Title: Pseudomonas phage phiKZ Q8SCP0 – PHIKZ272

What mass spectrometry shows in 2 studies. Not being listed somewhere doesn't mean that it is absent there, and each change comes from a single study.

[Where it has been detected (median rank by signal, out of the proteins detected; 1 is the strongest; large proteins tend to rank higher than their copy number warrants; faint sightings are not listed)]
* cultured cells (Pseudomonas aeruginosa with Pseudomonas phage phiKZ) | no. 1700 of 3000 (2 studies, 1300 to 2100)

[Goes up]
* phiKZ infection (5 min) vs uninfected, without Juk — Pseudomonas aeruginosa cells grown in culture — 6.6-fold (n=3)

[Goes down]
* Juk-expressing vs Juk-lacking cells, both infected with phiKZ for 5 min — Pseudomonas aeruginosa cells grown in culture — 2.7-fold (n=3)